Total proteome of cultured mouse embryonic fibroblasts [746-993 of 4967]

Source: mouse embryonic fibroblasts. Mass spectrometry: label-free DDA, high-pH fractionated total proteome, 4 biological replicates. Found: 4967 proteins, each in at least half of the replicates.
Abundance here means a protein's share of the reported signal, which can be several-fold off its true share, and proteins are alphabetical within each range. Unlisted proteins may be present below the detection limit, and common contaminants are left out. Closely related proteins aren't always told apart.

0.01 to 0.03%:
Aacs (Acetoacetyl-CoA synthetase) [Q9D2R0]; Abcf1 (ATP-binding cassette sub-family F member 1) [Q6P542]; Adpgk (ADP-dependent glucokinase) [Q8VDL4]; Adrm1 (Proteasomal ubiquitin receptor ADRM1) [Q9JKV1]; Ahcyl1 (S-adenosylhomocysteine hydrolase-like protein 1) [Q80SW1]; Aifm1 (Apoptosis-inducing factor 1, mitochondrial) [Q9Z0X1]; Aldh1l2 (Mitochondrial 10-formyltetrahydrofolate dehydrogenase) [Q8K009]; Ap2a1 (AP-2 complex subunit alpha-1) [P17426]; Ap2b1 (AP-2 complex subunit beta) [Q9DBG3]; Ap2m1 (AP-2 complex subunit mu) [P84091]; Arhgap1 (Rho GTPase-activating protein 1) [Q5FWK3]; Arl3 (ADP-ribosylation factor-like protein 3) [Q9WUL7]; Asph (Aspartyl/asparaginyl beta-hydroxylase) [Q8BSY0]; Atad3a (ATPase family AAA domain-containing protein 3A) [Q925I1]; Atl3 (Atlastin-3) [Q91YH5].
Atp5f1d (ATP synthase F(1) complex subunit delta, mitochondrial) [Q9D3D9]; Atp5pb (ATP synthase peripheral stalk subunit b, mitochondrial) [Q9CQQ7]; Baz1b (Tyrosine-protein kinase BAZ1B) [Q9Z277]; Bcat1 (Branched-chain-amino-acid aminotransferase, cytosolic) [P24288]; Bgn (Biglycan) [P28653]; Bop1 (Ribosome biogenesis protein BOP1) [P97452]; Bsg (Basigin) [P18572]; Calu (Calumenin) [O35887]; Capns1 (Calpain small subunit 1) [O88456]; Carhsp1 (Calcium-regulated heat stable protein 1) [Q9CR86]; Cars1 (Cysteine--tRNA ligase, cytoplasmic) [Q9ER72]; Cast (Calpastatin) [P51125]; Cat (Catalase) [P24270]; Cdc27 (Cell division cycle protein 27 homolog) [A2A6Q5]; Cdk2 (Cyclin-dependent kinase 2) [P97377].
Cers2 (Ceramide synthase 2) [Q924Z4]; Chchd3 (MICOS complex subunit Mic19) [Q9CRB9]; Chd4 (Chromodomain-helicase-DNA-binding protein 4) [Q6PDQ2]; Ckap5 (Cytoskeleton-associated protein 5) [A2AGT5]; Clpp (ATP-dependent Clp protease proteolytic subunit, mitochondrial) [O88696]; Clptm1 (Putative lipid scramblase CLPTM1) [Q8VBZ3]; Cmpk1 (UMP-CMP kinase) [Q9DBP5]; Col7a1 (Collagen alpha-1(VII) chain) [Q63870]; Cops4 (COP9 signalosome complex subunit 4) [O88544]; Cops6 (COP9 signalosome complex subunit 6) [O88545]; Cops7a (COP9 signalosome complex subunit 7a) [Q9CZ04]; Coro1b (Coronin-1B) [Q9WUM3]; Coro1c (Coronin-1C) [Q9WUM4]; Csnk2a1 (Casein kinase II subunit alpha) [Q60737]; Cspg4 (Chondroitin sulfate proteoglycan 4) [Q8VHY0].
Ctdp1 (RNA polymerase II subunit A C-terminal domain phosphatase) [Q7TSG2]; Ctnnd1 (Catenin delta-1) [P30999]; Ctsd (Cathepsin D) [P18242]; Dad1 (Dolichyl-diphosphooligosaccharide--protein glycosyltransferase subunit DAD1) [P61804]; Dazap1 (DAZ-associated protein 1) [Q9JII5]; Dctn2 (Dynactin subunit 2) [Q99KJ8]; Ddx19a (ATP-dependent RNA helicase DDX19A) [Q61655]; Ddx42 (ATP-dependent RNA helicase DDX42) [Q810A7]; Ddx46 (Probable ATP-dependent RNA helicase DDX46) [Q569Z5]; Dhfr (Dihydrofolate reductase) [P00375]; Dlat (Dihydrolipoyllysine-residue acetyltransferase component of pyruvate dehydrogenase complex, mitochondrial) [Q8BMF4]; Dnajb11 (DnaJ homolog subfamily B member 11) [Q99KV1]; Dnajc7 (DnaJ homolog subfamily C member 7) [Q9QYI3]; Dnpep (Aspartyl aminopeptidase) [Q9Z2W0]; Drg1 (Developmentally-regulated GTP-binding protein 1) [P32233].
Drg2 (Developmentally-regulated GTP-binding protein 2) [Q9QXB9]; Dync1i2 (Cytoplasmic dynein 1 intermediate chain 2) [O88487]; Eci1 (Enoyl-CoA delta isomerase 1, mitochondrial) [P42125]; Ehd2 (EH domain-containing protein 2) [Q8BH64]; Eif2a (Eukaryotic translation initiation factor 2A) [Q8BJW6]; Eif3h (Eukaryotic translation initiation factor 3 subunit H) [Q91WK2]; Eif4g2 (Eukaryotic translation initiation factor 4 gamma 2) [Q62448]; Eif5 (Eukaryotic translation initiation factor 5) [P59325]; Elob (Elongin-B) [P62869]; Eloc (Elongin-C) [P83940]; Emc2 (ER membrane protein complex subunit 2) [Q9CRD2]; Emd (Emerin) [O08579]; Eps15l1 (Epidermal growth factor receptor substrate 15-like 1) [Q60902]; Erp29 (Endoplasmic reticulum resident protein 29) [P57759]; Erp44 (Endoplasmic reticulum resident protein 44) [Q9D1Q6].
Ezr (Ezrin) [P26040]; Faf1 (FAS-associated factor 1) [P54731]; Farp1 (FERM, ARHGEF and pleckstrin domain-containing protein 1) [F8VPU2]; Fermt2 (Fermitin family homolog 2) [Q8CIB5]; Fis1 (Mitochondrial fission 1 protein) [Q9CQ92]; Fkbp1a (Peptidyl-prolyl cis-trans isomerase FKBP1A) [P26883]; Ftsj3 (pre-rRNA 2'-O-ribose RNA methyltransferase FTSJ3) [Q9DBE9]; Gcat (2-amino-3-ketobutyrate coenzyme A ligase, mitochondrial) [O88986]; Gcn1 (Stalled ribosome sensor GCN1) [E9PVA8]; Gemin5 (Gem-associated protein 5) [Q8BX17]; Gfpt1 (Glutamine--fructose-6-phosphate aminotransferase [isomerizing] 1) [P47856]; Glg1 (Golgi apparatus protein 1) [Q61543]; Glrx3 (Glutaredoxin-3) [Q9CQM9]; Gnas (Guanine nucleotide-binding protein G(s) subunit alpha isoforms XLas) [Q6R0H7]; Got1 (Aspartate aminotransferase, cytoplasmic) [P05201].
Gprc5a (Retinoic acid-induced protein 3) [Q8BHL4]; Gspt1 (Eukaryotic peptide chain release factor GTP-binding subunit ERF3A) [Q8R050]; Gsr (Glutathione reductase, mitochondrial) [P47791]; H1-0 (Histone H1.0) [P10922]; Heatr3 (HEAT repeat-containing protein 3) [Q8BQM4]; Hibadh (3-hydroxyisobutyrate dehydrogenase, mitochondrial) [Q99L13]; Hmga1 (High mobility group protein HMG-I/HMG-Y) [P17095]; Hmga2 (High mobility group protein HMGI-C) [P52927]; Hmgcs1 (Hydroxymethylglutaryl-CoA synthase, cytoplasmic) [Q8JZK9]; Hs2st1 (Heparan sulfate 2-O-sulfotransferase 1) [Q8R3H7]; Hsd17b10 (3-hydroxyacyl-CoA dehydrogenase type-2) [O08756]; Hspa14 (Heat shock 70 kDa protein 14) [Q99M31]; Huwe1 (E3 ubiquitin-protein ligase HUWE1) [Q7TMY8]; Igf2bp1 (Insulin-like growth factor 2 mRNA-binding protein 1) [O88477]; Ilk (Scaffold protein ILK) [O55222].
Impa1 (Inositol monophosphatase 1) [O55023]; Ints3 (Integrator complex subunit 3) [Q7TPD0]; Ints7 (Integrator complex subunit 7) [Q7TQK1]; Ipo4 (Importin-4) [Q8VI75]; Itgav (Integrin alpha-V) [P43406]; Kif5b (Kinesin-1 heavy chain) [Q61768]; Kpna4 (Importin subunit alpha-3) [O35343]; Lamb1 (Laminin subunit beta-1) [P02469]; Larp1 (La-related protein 1) [Q6ZQ58]; Larp4 (La-related protein 4) [Q8BWW4]; Lemd3 (Inner nuclear membrane protein Man1) [Q9WU40]; Lmnb2 (Lamin-B2) [P21619]; Lox (Protein-lysine 6-oxidase) [P28301]; Loxl1 (Lysyl oxidase homolog 1) [P97873]; Lrp1 (Prolow-density lipoprotein receptor-related protein 1) [Q91ZX7].
Lta4h (Leukotriene A-4 hydrolase) [P24527]; Luc7l3 (Luc7-like protein 3) [Q5SUF2]; Lyar (Cell growth-regulating nucleolar protein) [Q08288]; Macroh2a1 (Core histone macro-H2A.1) [Q9QZQ8]; Map6 (Microtubule-associated protein 6) [Q7TSJ2]; Mapk3 (Mitogen-activated protein kinase 3) [Q63844]; Mars1 (Methionine--tRNA ligase, cytoplasmic) [Q68FL6]; Mki67 (Proliferation marker protein Ki-67) [E9PVX6]; Mrpl49 (Large ribosomal subunit protein mL49) [Q9CQ40]; Mta2 (Metastasis-associated protein MTA2) [Q9R190]; Mtdh (Protein LYRIC) [Q80WJ7]; Myg1 (MYG1 exonuclease) [Q9JK81]; Naa50 (N-alpha-acetyltransferase 50) [Q6PGB6]; Nans (N-acetylneuraminate-9-phosphate synthase) [Q99J77]; Napa (Alpha-soluble NSF attachment protein) [Q9DB05].
Ndufs3 (NADH dehydrogenase [ubiquinone] iron-sulfur protein 3, mitochondrial) [Q9DCT2]; Ndufs6 (NADH dehydrogenase [ubiquinone] iron-sulfur protein 6, mitochondrial) [P52503]; Nmt1 (Glycylpeptide N-tetradecanoyltransferase 1) [O70310]; Nsf (Vesicle-fusing ATPase) [P46460]; Nsun2 (RNA cytosine C(5)-methyltransferase NSUN2) [Q1HFZ0]; Nufip2 (FMR1-interacting protein NUFIP2) [Q5F2E7]; Nup160 (Nuclear pore complex protein Nup160) [Q9Z0W3]; Ostf1 (Osteoclast-stimulating factor 1) [Q62422]; P10404 (MLV-related proviral Env polyprotein); Pacsin2 (Protein kinase C and casein kinase substrate in neurons protein 2) [Q9WVE8]; Pafah1b1 (Platelet-activating factor acetylhydrolase IB subunit beta) [P63005]; Pafah1b3 (Platelet-activating factor acetylhydrolase IB subunit alpha1) [Q61205]; Parp1 (Poly [ADP-ribose] polymerase 1) [P11103]; Pck2 (Phosphoenolpyruvate carboxykinase [GTP], mitochondrial) [Q8BH04]; Pcmt1 (Protein-L-isoaspartate(D-aspartate) O-methyltransferase) [P23506].
Pcnt (Pericentrin) [P48725]; Pdlim7 (PDZ and LIM domain protein 7) [Q3TJD7]; Pdxdc1 (Pyridoxal-dependent decarboxylase domain-containing protein 1) [Q99K01]; Pfas (Phosphoribosylformylglycinamidine synthase) [Q5SUR0]; Pfdn2 (Prefoldin subunit 2) [O70591]; Pfdn5 (Prefoldin subunit 5) [Q9WU28]; Pfdn6 (Prefoldin subunit 6) [Q03958]; Pgls (6-phosphogluconolactonase) [Q9CQ60]; Pgrmc2 (Membrane-associated progesterone receptor component 2) [Q80UU9]; Pla2g4a (Cytosolic phospholipase A2) [P47713]; Plaa (Phospholipase A-2-activating protein) [P27612]; Por (NADPH--cytochrome P450 reductase) [P37040]; Ppic (Peptidyl-prolyl cis-trans isomerase C) [P30412]; Ppm1g (Protein phosphatase 1G) [Q61074]; Ppp1ca (Serine/threonine-protein phosphatase PP1-alpha catalytic subunit) [P62137].
Ppp1r14b (Protein phosphatase 1 regulatory subunit 14B) [Q62084]; Prdx3 (Thioredoxin-dependent peroxide reductase, mitochondrial) [P20108]; Prmt5 (Protein arginine N-methyltransferase 5) [Q8CIG8]; Psip1 (PC4 and SFRS1-interacting protein) [Q99JF8]; Psmd12 (26S proteasome non-ATPase regulatory subunit 12) [Q9D8W5]; Psmd7 (26S proteasome non-ATPase regulatory subunit 7) [P26516]; Psmd9 (26S proteasome non-ATPase regulatory subunit 9) [Q9CR00]; Psme1 (Proteasome activator complex subunit 1) [P97371]; Ptgs2 (Prostaglandin G/H synthase 2) [Q05769]; Pura (Transcriptional activator protein Pur-alpha) [P42669]; Rab11b (Ras-related protein Rab-11B) [P46638]; Ranbp2 (E3 SUMO-protein ligase RanBP2) [Q9ERU9]; Rap1gds1 (Rap1 GTPase-GDP dissociation stimulator 1) [E9Q912]; Raver1 (Ribonucleoprotein PTB-binding 1) [Q9CW46]; Rbbp4 (Histone-binding protein RBBP4) [Q60972].
Rbm12 (RNA-binding protein 12) [Q8R4X3]; Rbm14 (RNA-binding protein 14) [Q8C2Q3]; Rcc1 (Regulator of chromosome condensation) [Q8VE37]; Rpl30 (Large ribosomal subunit protein eL30) [P62889]; Rps11 (Small ribosomal subunit protein uS17) [P62281]; Rps27l (Small ribosomal subunit protein eS27-like) [Q6ZWY3]; Rtn3 (Reticulon-3) [Q9ES97]; Runx2 (Runt-related transcription factor 2) [Q08775]; Safb (Scaffold attachment factor B1) [D3YXK2]; Sar1a (Small COPII coat GTPase SAR1A) [P36536]; Scamp3 (Secretory carrier-associated membrane protein 3) [O35609]; Sec11a (Signal peptidase complex catalytic subunit SEC11A) [Q9R0P6]; Sec23a (Protein transport protein Sec23A) [Q01405]; Sec61a1 (Protein transport protein Sec61 subunit alpha isoform 1) [P61620]; Sec61b (Protein transport protein Sec61 subunit beta) [Q9CQS8].
Sf3a1 (Splicing factor 3A subunit 1) [Q8K4Z5]; Sf3a3 (Splicing factor 3A subunit 3) [Q9D554]; Sf3b4 (Splicing factor 3B subunit 4) [Q8QZY9]; Sfxn3 (Sideroflexin-3) [Q91V61]; Sh3bgrl (Adapter Sh3bgrl) [Q9JJU8]; Sh3glb1 (Endophilin-B1) [Q9JK48]; Slk (STE20-like serine/threonine-protein kinase) [O54988]; Smc1a (Structural maintenance of chromosomes protein 1A) [Q9CU62]; Smc2 (Structural maintenance of chromosomes protein 2) [Q8CG48]; Smu1 (WD40 repeat-containing protein SMU1) [Q3UKJ7]; Snrnp40 (U5 small nuclear ribonucleoprotein 40 kDa protein) [Q6PE01]; Snrpa1 (U2 small nuclear ribonucleoprotein A') [P57784]; Snu13 (NHP2-like protein 1) [Q9D0T1]; Snx3 (Sorting nexin-3) [O70492]; Snx5 (Sorting nexin-5) [Q9D8U8].
Snx9 (Sorting nexin-9) [Q91VH2]; Spr (Sepiapterin reductase) [Q64105]; Srp54 (Signal recognition particle subunit SRP54) [P14576]; Srsf10 (Serine/arginine-rich splicing factor 10) [Q9R0U0]; Stoml2 (Stomatin-like protein 2, mitochondrial) [Q99JB2]; Stt3b (Dolichyl-diphosphooligosaccharide--protein glycosyltransferase subunit STT3B) [Q3TDQ1]; Sub1 (Activated RNA polymerase II transcriptional coactivator p15) [P11031]; Sucla2 (Succinate--CoA ligase [ADP-forming] subunit beta, mitochondrial) [Q9Z2I9]; Sugt1 (Protein SGT1 homolog) [Q9CX34]; Tcea1 (Transcription elongation factor A protein 1) [P10711]; Tcerg1 (Transcription elongation regulator 1) [Q8CGF7]; Thop1 (Thimet oligopeptidase) [Q8C1A5]; Timm50 (Mitochondrial import inner membrane translocase subunit TIM50) [Q9D880]; Tmed9 (Transmembrane emp24 domain-containing protein 9) [Q99KF1]; Tmod3 (Tropomodulin-3) [Q9JHJ0].
Top1 (DNA topoisomerase 1) [Q04750]; Tpm2 (Tropomyosin beta chain) [P58774]; Tpr (Nucleoprotein TPR) [F6ZDS4]; Trap1 (Heat shock protein 75 kDa, mitochondrial) [Q9CQN1]; Trim47 (E3 ubiquitin-protein ligase TRIM47) [Q8C0E3]; Trip13 (Pachytene checkpoint protein 2 homolog) [Q3UA06]; Ttll12 (Tubulin--tyrosine ligase-like protein 12) [Q3UDE2]; Txnrd1 (Thioredoxin reductase 1, cytoplasmic) [Q9JMH6]; Tyms (Thymidylate synthase) [P07607]; Uba2 (SUMO-activating enzyme subunit 2) [Q9Z1F9]; Ubap2l (Ubiquitin-associated protein 2-like) [Q80X50]; Uchl5 (Ubiquitin carboxyl-terminal hydrolase isozyme L5) [Q9WUP7]; Ufd1 (Ubiquitin recognition factor in ER-associated degradation protein 1) [P70362]; Uggt1 (UDP-glucose:glycoprotein glucosyltransferase 1) [Q6P5E4]; Vamp3 (Vesicle-associated membrane protein 3) [P63024].
Vdac3 (Non-selective voltage-gated ion channel VDAC3) [Q60931]; Vps26a (Vacuolar protein sorting-associated protein 26A) [P40336]; Vps29 (Vacuolar protein sorting-associated protein 29) [Q9QZ88]; Wdr3 (WD repeat-containing protein 3) [Q8BHB4]; Wdr37 (WD repeat-containing protein 37) [Q8CBE3]; Wdr43 (WD repeat-containing protein 43) [Q6ZQL4]; Xrn2 (5'-3' exoribonuclease 2) [Q9DBR1]; Zc3h15 (Zinc finger CCCH domain-containing protein 15) [Q3TIV5].